# Gallus gallus GTF2I General transcription factor IIi

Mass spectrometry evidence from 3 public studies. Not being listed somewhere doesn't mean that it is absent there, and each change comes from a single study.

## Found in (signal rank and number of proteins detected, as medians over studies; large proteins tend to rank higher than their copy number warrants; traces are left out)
• liver | rank 3100 of 5300 (1 study)
• DT40 cells | rank 3500 of 6100 (1 study)

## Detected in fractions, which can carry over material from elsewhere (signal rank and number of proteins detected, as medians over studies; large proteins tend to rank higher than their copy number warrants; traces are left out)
• DT40 cells, chromatin | rank 1400 of 5700 (1 study)